pheA (Bifunctional chorismate mutase/prephenate dehydratase) in Clostridioides difficile

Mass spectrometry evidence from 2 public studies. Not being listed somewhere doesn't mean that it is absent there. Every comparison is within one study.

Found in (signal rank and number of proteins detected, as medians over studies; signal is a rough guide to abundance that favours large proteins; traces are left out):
- cultured cells | rank 720 of 1600 (1 study)
- cultured cells (Clostridioides difficile with Agathobacter rectalis) | rank 1200 of 1700 (1 study)

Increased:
- Clostridioides difficile 630 grown anaerobically in mGAM medium; co-culture with Agathobacter rectalis vs mono-culture: 2.5-fold (n=4)